Anopheles gambiae AGAP011580, Eukaryotic translation initiation factor 3 subunit K

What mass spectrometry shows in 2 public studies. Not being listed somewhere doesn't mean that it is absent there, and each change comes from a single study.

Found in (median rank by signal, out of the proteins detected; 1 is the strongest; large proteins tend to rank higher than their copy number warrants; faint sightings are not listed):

* salivary gland	no. 460 of 2600 (1 study)
* Ag55 cells (Anopheles gambiae with Autographa californica multiple nucleopolyhedrovirus)	no. 370 of 1300 (1 study)
* salivary gland (Anopheles gambiae with Plasmodium berghei)	no. 670 of 3000 (1 study)